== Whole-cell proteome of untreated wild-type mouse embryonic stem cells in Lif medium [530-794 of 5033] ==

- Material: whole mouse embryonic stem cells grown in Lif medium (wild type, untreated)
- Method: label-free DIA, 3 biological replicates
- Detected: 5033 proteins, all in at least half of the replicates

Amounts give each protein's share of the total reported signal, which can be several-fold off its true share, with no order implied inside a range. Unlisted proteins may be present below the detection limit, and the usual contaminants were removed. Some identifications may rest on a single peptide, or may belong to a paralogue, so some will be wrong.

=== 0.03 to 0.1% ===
- Abcf1 (ATP-binding cassette sub-family F member 1)
- Abcf2 (ATP-binding cassette sub-family F member 2)
- Acot7 (Cytosolic acyl coenzyme A thioester hydrolase)
- Actn1 (Alpha-actinin-1)
- Actr3 (Actin-related protein 3)
- Akr1a1 (Aldo-keto reductase family 1 member A1)
- Aldh9a1 (4-trimethylaminobutyraldehyde dehydrogenase)
- Anxa7 (Annexin A7)
- Arf5 (ADP-ribosylation factor 5)
- Arhgdia (Rho GDP-dissociation inhibitor 1)
- Ass1 (Argininosuccinate synthase)
- Atp2a2 (Sarcoplasmic/endoplasmic reticulum calcium ATPase 2)
- Bzw2 (eIF5-mimic protein 1)
- Cars1 (Cysteine--tRNA ligase, cytoplasmic)
- Cbr1 (Carbonyl reductase [NADPH] 1)
- Cdc37 (Hsp90 co-chaperone Cdc37)
- Clic1 (Chloride intracellular channel protein 1)
- Cndp2 (Cytosolic non-specific dipeptidase)
- Copb1 (Coatomer subunit beta)
- Copb2 (Coatomer subunit beta')
- Ctbp2 (C-terminal-binding protein 2)
- Ctnna1 (Catenin alpha-1)
- Ctnnd1 (Catenin delta-1)
- Ctps1 (CTP synthase 1)
- Ctsd (Cathepsin D)
- Cul4b (Cullin-4B)
- Ddx6 (Probable ATP-dependent RNA helicase DDX6)
- Dnaja1 (DnaJ homolog subfamily A member 1)
- Dpp3 (Dipeptidyl peptidase 3)
- Dppa5a (Developmental pluripotency-associated protein 5A)
- Eif2s2 (Eukaryotic translation initiation factor 2 subunit 2)
- Eif3a (Eukaryotic translation initiation factor 3 subunit A)
- Eif3i (Eukaryotic translation initiation factor 3 subunit I)
- Eif5b (Eukaryotic translation initiation factor 5B)
- Elac2 (Zinc phosphodiesterase ELAC protein 2)
- Etf1 (Eukaryotic peptide chain release factor subunit 1)
- Etfa (Electron transfer flavoprotein subunit alpha, mitochondrial)
- Fah (Fumarylacetoacetase)
- Fubp3 (Far upstream element (FUSE) binding protein 3)
- Gatad2a (Transcriptional repressor p66 alpha)
- Gps1 (COP9 signalosome complex subunit 1)
- Gsr (Glutathione reductase, mitochondrial)
- Hdgf (Hepatoma-derived growth factor)
- Hmgcs1 (Hydroxymethylglutaryl-CoA synthase, cytoplasmic)
- Hnrnph1 (Heterogeneous nuclear ribonucleoprotein H)
- Iars1 (Isoleucine--tRNA ligase, cytoplasmic)
- Ide (Insulin-degrading enzyme)
- Ipo5 (Importin-5)
- Iqgap1 (Ras GTPase-activating-like protein IQGAP1)
- Jpt2 (Jupiter microtubule associated homolog 2)
- Kpna4 (Importin subunit alpha-3)
- Larp1 (La-related protein 1)
- Lman2 (Vesicular integral-membrane protein VIP36)
- Lrpprc (Leucine-rich PPR motif-containing protein, mitochondrial)
- Lsm3 (U6 snRNA-associated Sm-like protein LSm3)
- Mrto4 (mRNA turnover protein 4 homolog)
- Mtdh (Protein LYRIC)
- Mthfd1 (C-1-tetrahydrofolate synthase, cytoplasmic)
- Mtrex (Exosome RNA helicase MTR4)
- Nacc1 (Nucleus accumbens-associated protein 1)
- Nat10 (RNA cytidine acetyltransferase)
- Pdcd11 (Protein RRP5 homolog)
- Pdlim1 (PDZ and LIM domain protein 1)
- Pes1 (Pescadillo homolog)
- Pfkl (ATP-dependent 6-phosphofructokinase, liver type)
- Plin3 (Perilipin-3)
- Psmb5 (Proteasome subunit beta type-5)
- Psmc5 (26S proteasome regulatory subunit 8)
- Psmd11 (26S proteasome non-ATPase regulatory subunit 11)
- Psme3 (Proteasome activator complex subunit 3)
- Qdpr (Dihydropteridine reductase)
- Rab11b (Ras-related protein Rab-11B)
- Rbm8a (RNA-binding protein 8A)
- Rbmxl1/Rbmx (RNA binding motif protein, X-linked-like-1)
- Rfc3 (Replication factor C subunit 3)
- Rnh1 (Ribonuclease inhibitor)
- Rpl29 (Large ribosomal subunit protein eL29)
- Rrm1 (Ribonucleoside-diphosphate reductase large subunit)
- S100a11 (Protein S100-A11)
- Sdha (Succinate dehydrogenase [ubiquinone] flavoprotein subunit, mitochondrial)
- Septin7 (Septin-7)
- Serpinb1a (Leukocyte elastase inhibitor A)
- Sf3b6 (Splicing factor 3B subunit 6)
- Shmt1 (Serine hydroxymethyltransferase, cytosolic)
- Slc25a3 (Solute carrier family 25 member 3)
- Slc3a2 (Amino acid transporter heavy chain SLC3A2)
- Sptbn1 (Spectrin beta chain, non-erythrocytic 1)
- Ssb (Lupus La protein homolog)
- Suclg2 (Succinate--CoA ligase [GDP-forming] subunit beta, mitochondrial)
- Supt5h (Transcription elongation factor SPT5)
- Tcerg1 (Transcription elongation regulator 1)
- Tomm34 (Mitochondrial import receptor subunit TOM34)
- Ube2l3 (Ubiquitin-conjugating enzyme E2 L3)
- Ubtf (Nucleolar transcription factor 1)
- Uqcrc2 (Cytochrome b-c1 complex subunit 2, mitochondrial)
- Vapa (Vesicle-associated membrane protein-associated protein A)
- Vps35 (Vacuolar protein sorting-associated protein 35)
- Xrcc1 (DNA repair protein XRCC1)

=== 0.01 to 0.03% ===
- Acadvl (Very long-chain specific acyl-CoA dehydrogenase, mitochondrial)
- Akap1 (A-kinase anchor protein 1, mitochondrial)
- Akap12 (A-kinase anchor protein 12)
- Ap1b1 (AP-1 complex subunit beta-1)
- Arcn1 (Coatomer subunit delta)
- Arpc5 (Actin-related protein 2/3 complex subunit 5)
- Atad3a (ATPase family AAA domain-containing protein 3A)
- Atp5f1d (ATP synthase F(1) complex subunit delta, mitochondrial)
- Atp6v1b2 (V-type proton ATPase subunit B, brain isoform)
- Atxn10 (Ataxin-10)
- Bclaf1 (Bcl-2-associated transcription factor 1)
- Calm1/Calm2/Calm3 (Calmodulin-1)
- Carnmt1 (Carnosine N-methyltransferase)
- Cdc5l (Cell division cycle 5-like protein)
- Cfap20dc (Protein CFAP20DC)
- Chd4 (Chromodomain-helicase-DNA-binding protein 4)
- Chmp4b (Charged multivesicular body protein 4b)
- Cops4 (COP9 signalosome complex subunit 4)
- Cops7a (COP9 signalosome complex subunit 7a)
- Cox5b (Cytochrome c oxidase subunit 5B, mitochondrial)
- Csde1 (Cold shock domain-containing protein E1)
- Csrp1 (Cysteine and glycine-rich protein 1)
- Cyb5b (Cytochrome b5 type B)
- Cyb5r3 (NADH-cytochrome b5 reductase 3)
- Ddx1 (ATP-dependent RNA helicase DDX1)
- Ddx10 (Probable ATP-dependent RNA helicase DDX10)
- Ddx17 (Probable ATP-dependent RNA helicase DDX17)
- Ddx18 (ATP-dependent RNA helicase DDX18)
- Ddx19a (ATP-dependent RNA helicase DDX19A)
- Ddx20 (Probable ATP-dependent RNA helicase DDX20)
- Ddx27 (Probable ATP-dependent RNA helicase DDX27)
- Ddx39b (Spliceosome RNA helicase Ddx39b)
- Ddx49 (Probable ATP-dependent RNA helicase DDX49)
- Dek (Protein DEK)
- Dnaaf10 (Dynein axonemal assembly factor 10)
- Dnaja2 (DnaJ homolog subfamily A member 2)
- Drg1 (Developmentally-regulated GTP-binding protein 1)
- Dstn (Destrin)
- Dync1li1 (Cytoplasmic dynein 1 light intermediate chain 1)
- Edc4 (Enhancer of mRNA-decapping protein 4)
- Eif4a2 (Eukaryotic initiation factor 4A-II)
- Emg1 (Ribosomal RNA small subunit methyltransferase NEP1)
- Enah (Protein enabled homolog)
- Fabp5 (Fatty acid-binding protein 5)
- Faf1 (FAS-associated factor 1)
- Fbxo22 (F-box only protein 22)
- Fkbp5 (Peptidyl-prolyl cis-trans isomerase FKBP5)
- Ftsj3 (pre-rRNA 2'-O-ribose RNA methyltransferase FTSJ3)
- G3bp2 (Ras GTPase-activating protein-binding protein 2)
- Gclm (Glutamate--cysteine ligase regulatory subunit)
- Gfus (GDP-L-fucose synthase)
- Gldc (Glycine dehydrogenase (decarboxylating), mitochondrial)
- Gmpr (GMP reductase 1)
- Gnb2 (Guanine nucleotide-binding protein G(I)/G(S)/G(T) subunit beta-2)
- Gpd2 (Glycerol-3-phosphate dehydrogenase, mitochondrial)
- Grhpr (Glyoxylate reductase/hydroxypyruvate reductase)
- Gspt1 (Eukaryotic peptide chain release factor GTP-binding subunit ERF3A)
- Gsta4 (Glutathione S-transferase A4)
- Hadh (Hydroxyacyl-coenzyme A dehydrogenase, mitochondrial)
- Hadhb (Trifunctional enzyme subunit beta, mitochondrial)
- Hcfc1 (Host cell factor 1)
- Hk2 (Hexokinase-2)
- Hnrnpab (Heterogeneous nuclear ribonucleoprotein A/B)
- Hnrnpul2 (Heterogeneous nuclear ribonucleoprotein U-like protein 2)
- Hsd17b4 (Peroxisomal multifunctional enzyme type 2)
- Ilf3 (Interleukin enhancer-binding factor 3)
- Immt (MICOS complex subunit Mic60)
- Impa2 (Inositol monophosphatase 2)
- Ipo4 (Importin-4)
- Itga5 (Integrin alpha-5)
- Jup (Junction plakoglobin)
- Kansl1 (KAT8 regulatory NSL complex subunit 1)
- Kars1 (Lysine--tRNA ligase)
- Kifc1 (Kinesin-like protein KIFC1)
- Kpna6 (Importin subunit alpha-7)
- Krt19 (Keratin, type I cytoskeletal 19)
- Larp4 (La-related protein 4)
- Lbr (Delta(14)-sterol reductase LBR)
- Lire1 (LINE-1 retrotransposable element ORF1 protein)
- Lman1 (Protein ERGIC-53)
- Lrrc47 (Leucine-rich repeat-containing protein 47)
- Lsm8 (U6 snRNA-associated Sm-like protein LSm8)
- Magoh/Magohb (Protein mago nashi homolog)
- Mapk1 (Mitogen-activated protein kinase 1)
- Mdn1 (Midasin)
- Metap1 (Methionine aminopeptidase 1)
- Mrpl12 (Large ribosomal subunit protein bL12m)
- Mtatp8 (ATP synthase F(0) complex subunit 8)
- Mthfd2 (Bifunctional methylenetetrahydrofolate dehydrogenase/cyclohydrolase, mitochondrial)
- Myg1 (MYG1 exonuclease)
- Nedd8 (Ubiquitin-like protein NEDD8)
- Nherf1 (Na(+)/H(+) exchange regulatory cofactor NHE-RF1)
- Nif3l1 (NIF3-like protein 1)
- Nop14 (Nucleolar protein 14)
- Nsa2 (Ribosome biogenesis protein NSA2 homolog)
- Nsf (Vesicle-fusing ATPase)
- Nt5dc2 (5'-nucleotidase domain containing 2)
- Nudcd2 (NudC domain-containing protein 2)
- Nudt5 (ADP-sugar pyrophosphatase)
- Nup43 (Nucleoporin Nup43)
- Nvl (Nuclear valosin-containing protein-like)
- Ogdh (2-oxoglutarate dehydrogenase complex component E1)
- Pcnp (PEST proteolytic signal-containing nuclear protein)
- Pde12 (2',5'-phosphodiesterase 12)
- Pdia6 (Protein disulfide-isomerase A6)
- Pelp1 (Proline-, glutamic acid- and leucine-rich protein 1)
- Pfdn1 (Prefoldin subunit 1)
- Pgp (Glycerol-3-phosphate phosphatase)
- Plekhf2 (Pleckstrin homology domain-containing family F member 2)
- Pls3 (Plastin-3)
- Pmvk (Phosphomevalonate kinase)
- Polr2e (DNA-directed RNA polymerases I, II, and III subunit RPABC1)
- Ppp1cc (Serine/threonine-protein phosphatase PP1-gamma catalytic subunit)
- Ppp1r7 (Protein phosphatase 1 regulatory subunit 7)
- Ppp2r2a (Serine/threonine-protein phosphatase 2A 55 kDa regulatory subunit B alpha isoform)
- Ppp4r3a (Serine/threonine-protein phosphatase 4 regulatory subunit 3A)
- Prpf19 (Pre-mRNA-processing factor 19)
- Prpf3 (U4/U6 small nuclear ribonucleoprotein Prp3)
- Prps1 (Ribose-phosphate pyrophosphokinase 1)
- Prps2 (Ribose-phosphate pyrophosphokinase 2)
- Psmc1 (26S proteasome regulatory subunit 4)
- Psmd2 (26S proteasome non-ATPase regulatory subunit 2)
- Psmd5 (26S proteasome non-ATPase regulatory subunit 5)
- Ptma (Prothymosin alpha)
- Qars1 (Glutamine--tRNA ligase)
- Rab6a (Ras-related protein Rab-6A)
- Ranbp2 (E3 SUMO-protein ligase RanBP2)
- Rbck1 (RanBP-type and C3HC4-type zinc finger-containing protein 1)
- Rbpms2 (RNA-binding protein with multiple splicing 2)
- Rfc4 (Replication factor C subunit 4)
- Rpl32 (Large ribosomal subunit protein eL32)
- Rpn2 (Dolichyl-diphosphooligosaccharide--protein glycosyltransferase subunit 2)
- Rps27l (Small ribosomal subunit protein eS27-like)
- Rsl1d1 (Ribosomal L1 domain-containing protein 1)
- Samm50 (Sorting and assembly machinery component 50 homolog)
- Sar1b (Small COPII coat GTPase SAR1B)
- Sbds (Ribosome maturation protein SBDS)
- Scd2 (Stearoyl-CoA desaturase 2)
- Seh1l (Nucleoporin SEH1)
- Sf1 (Splicing factor 1)
- Sf3a1 (Splicing factor 3A subunit 1)
- Sh3bgrl3 (SH3 domain-binding glutamic acid-rich-like protein 3)
- Skp1 (S-phase kinase-associated protein 1)
- Smc4 (Structural maintenance of chromosomes protein 4)
- Snrnp40 (U5 small nuclear ribonucleoprotein 40 kDa protein)
- Snrpb2 (U2 small nuclear ribonucleoprotein B'')
- Ssrp1 (FACT complex subunit SSRP1)
- Strap (Serine-threonine kinase receptor-associated protein)
- Tfrc (Transferrin receptor protein 1)
- Thrap3 (Thyroid hormone receptor-associated protein 3)
- Timm13 (Mitochondrial import inner membrane translocase subunit Tim13)
- Tjp2 (Tight junction protein 2)
- Tln1 (Talin-1)
- Tmem33 (Transmembrane protein 33)
- Tpp2 (Tripeptidyl-peptidase 2)
- Trip12 (E3 ubiquitin-protein ligase TRIP12)
- Tubb4a (Tubulin beta-4A chain)
- U2surp (U2 snRNP-associated SURP motif-containing protein)
- Ube2m (NEDD8-conjugating enzyme Ubc12)
- Usp10 (Ubiquitin carboxyl-terminal hydrolase 10)
- Usp14 (Ubiquitin carboxyl-terminal hydrolase 14)
- Usp9x (Ubiquitin carboxyl-terminal hydrolase 9X)
- Vcl (Vinculin)
- Vdac3 (Non-selective voltage-gated ion channel VDAC3)
- Vma22 (Vacuolar ATPase assembly protein VMA22)
- Vps25 (Vacuolar protein-sorting-associated protein 25)
- Yrdc (Threonylcarbamoyl-AMP synthase)